Pseudomonas aeruginosa PA14_71850, cyclic-guanylate-specific phosphodiesterase

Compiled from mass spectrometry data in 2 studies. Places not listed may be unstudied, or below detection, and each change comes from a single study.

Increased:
- Pseudomonas aeruginosa UCBPP-PA14 cells in MOPS minimal medium | transition to carbon starvation (immediately after switch) vs 48 h nitrogen starvation | quantified only in Transition (n=4)
- Pseudomonas aeruginosa UCBPP-PA14 cells in MOPS minimal medium | nutrient-replete growth vs 48 h nitrogen starvation | quantified only in Nutrient replete (n=4)

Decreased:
- Pseudomonas aeruginosa PA14 liquid cultures | 3 h vs 1 h of growth | 5x (n=4)